## PA3797 (CN hydrolase domain-containing protein), Pseudomonas aeruginosa

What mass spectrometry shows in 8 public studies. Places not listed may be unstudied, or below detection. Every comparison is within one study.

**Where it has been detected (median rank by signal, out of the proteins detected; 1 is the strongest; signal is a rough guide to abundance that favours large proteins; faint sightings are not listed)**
- cultured cells | rank 1300 of 3300 (7 studies, 610 to 1700)
- cultured cells (Pseudomonas aeruginosa with Pseudomonas phage phiKZ) | rank 1500 of 3000 (2 studies, 1400 to 1500)

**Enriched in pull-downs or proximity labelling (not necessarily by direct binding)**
- 50 µM D3 probe enrichment vs DMSO — streptavidin enrichments of D3 probe-labelled proteins from Pseudomonas aeruginosa PAO1 cells — 2.1x (n=4)
- 100 µM D3 probe enrichment vs DMSO — streptavidin enrichments of D3 probe-labelled proteins from Pseudomonas aeruginosa PAO1 cells — 3.1x (n=4)
- 10 µM D3 probe enrichment vs DMSO — streptavidin enrichments of D3 probe-labelled proteins from Pseudomonas aeruginosa PAO1 cells — 6.3x (n=4)